# Streptomyces coelicolor SCO2461, Secreted protein

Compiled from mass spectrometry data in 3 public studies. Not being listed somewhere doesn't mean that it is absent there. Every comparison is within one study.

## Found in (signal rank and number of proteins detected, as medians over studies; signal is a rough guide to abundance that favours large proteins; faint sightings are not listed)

* cultured cells  #840 of 1900 (2 studies, 580 to 1100)

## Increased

* 70S ribosome fractions from wild-type Streptomyces coelicolor A3(2) cells; tetracycline (0.25 µg/ml, 2 h) vs untreated, in wild type: 2.4× (n=4)

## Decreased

* mycelium of Streptomyces coelicolor M1152 from batch fermentations; 65 h vs 33 h after inoculation (after vs before phosphate depletion): 4.4× (n=3)
* Streptomyces coelicolor colonies grown on SFM agar; strain 2H1I vs wild type: 1.8× (n=3)
* Streptomyces coelicolor colonies grown on SFM agar; strain 9H1A vs wild type: 1.8× (n=3)